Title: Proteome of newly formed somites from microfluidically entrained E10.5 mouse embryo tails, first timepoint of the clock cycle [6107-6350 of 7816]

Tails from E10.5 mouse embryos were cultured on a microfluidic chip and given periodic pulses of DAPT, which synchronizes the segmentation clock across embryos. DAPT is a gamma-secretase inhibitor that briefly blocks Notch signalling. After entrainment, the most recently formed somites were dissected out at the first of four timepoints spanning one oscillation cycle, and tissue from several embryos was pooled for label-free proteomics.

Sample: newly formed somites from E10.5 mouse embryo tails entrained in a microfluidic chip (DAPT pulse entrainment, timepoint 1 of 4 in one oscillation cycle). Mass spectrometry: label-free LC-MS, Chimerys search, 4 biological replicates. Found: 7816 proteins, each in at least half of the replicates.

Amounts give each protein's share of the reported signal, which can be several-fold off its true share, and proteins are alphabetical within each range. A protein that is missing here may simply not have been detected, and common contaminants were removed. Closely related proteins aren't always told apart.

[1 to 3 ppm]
- 0610012G03Rik
- 5730507C01Rik
- Abhd4
- Abraxas1
- Acad12
- Acyp2
- Aebp2
- Ahsg
- Akap5
- Ambra1
- Anapc11
- Ap3s2
- Ap4b1
- Ap4s1
- Apex2
- Arhgap18
- Arhgef5
- Asb6
- Asxl1
- Atf6b
- Atpaf2
- Atrip
- Atrn
- Bnip3l
- Ca4
- Camkk1
- Cbfa2t2
- Cbx8
- Ccnc
- Ccnd2
- Cd44
- Cenpk
- Cercam
- Cln5
- Clptm1l
- Cmtm4
- Cobl
- Col14a1
- Commd10
- Cox19
- Cramp1
- Crppa
- Crym
- Ctdspl
- Cyld
- cytb
- D17H6S56E-5
- D3Ertd751e
- Dalrd3
- Dapk1
- Ddrgk1
- Dennd10
- Dennd2a
- Derl2
- Dmwd
- Dnaaf2
- Dnajb2
- Dnal4
- Dus1l
- Dusp12
- Edil3
- Ephb3
- Erg28
- Erich1
- Ets1
- Exo1
- Fam168a
- Fam98c
- Fchsd2
- Fndc3b
- Gabarapl1
- Gan
- Gatad1
- Gdpd1
- Gk
- Gnpda2
- Gprasp3
- Gprc5a
- Gpsm2
- Grap
- Gtf2a1
- Gtf2ird1
- Hace1
- Hcls1
- Heatr5a
- Hectd3
- Hipk2
- Hltf
- Hmgxb4
- Hook1
- Hscb
- Hunk
- Id3
- Ifrd1
- Il17rd
- Ip6k1
- Ipo13
- Itga2
- Itm2a
- Itprip
- Itsn2
- Kbtbd8
- Kctd17
- Kctd20
- Kdm8
- Kif1c
- Kif21b
- Kit
- Klhl7
- Krcc1
- Ldlrap1
- Lin54
- Lipa
- Lsm10
- Madd
- Maml1
- Map3k1
- Mboat2
- Mcc
- Mea1
- Mef2d
- Mib2
- Mical3
- Mindy1
- Mindy3
- Mmaa
- Mpc2
- Mrm2
- Mrpl10
- Mtbp
- Mterf3
- Mthfsd
- Mtif3
- Mycn
- Myh14
- Naf1
- Nagpa
- Nap1l5
- ND4
- Ndufb11
- Necap2
- Nfatc2ip
- Nfrkb
- Nkapd1
- Npnt
- Ntpcr
- Ogfod1
- Osbpl10
- P3h3
- Pacs2
- Papolg
- Pdcd7
- Peli1
- Pex1
- Pikfyve
- Pip4p1
- Pitpnc1
- Pknox1
- Plcd1
- Plin2
- Ppm1d
- Prdm15
- Prkg1
- Prom1
- Prr14
- Psmc3ip
- Ptpn3
- Q8BGC1 – UPF0489 protein C5orf22 homolog
- Q8C306 – Ig-like domain-containing protein
- Q8C3W1 – Uncharacterized protein C1orf198 homolog
- Q91WD4 – UPF0415 protein C7orf25 homolog
- Rab3ip
- Rab4b
- Rap2b
- Rapgef6
- Rasal2
- Rbpms2
- Rce1
- Rfx7
- Rmc1
- Rnf185
- Rsrp1
- Scml2
- Scrn3
- Scube3
- Sdhc
- Sema6a
- Senp8
- Serpinb9
- Sfmbt1
- Slc12a9
- Slc35a1
- Slc4a3
- Smcr8
- Smg7
- Smim12
- Snapc2
- Snrnp48
- St3gal5
- Stard7
- Stk10
- Ston2
- Supt7l
- Synrg
- Tada2a
- Tbc1d9b
- Tbck
- Tcea3
- Tex9
- Thbs3
- Thumpd2
- Tigar
- Timp2
- Tm2d2
- Tmem254
- Tnrc6c
- Tor1aip2
- Tram1
- Triap1
- Ttc13
- Ttc17
- Ttc33
- Ttc7b
- Ttl
- Tubb1
- Tubb3
- Ube2b
- Uhrf1bp1
- Vps37a
- Vti1a
- Wdr24
- Wdr41
- Xiap
- Xylb
- Zbtb39
- Zcchc17
- Zdhhc17
- Zfp397
- Zfp60
- Zfp646
- Zfp90
- Zfyve9
- Zhx2
- Znf821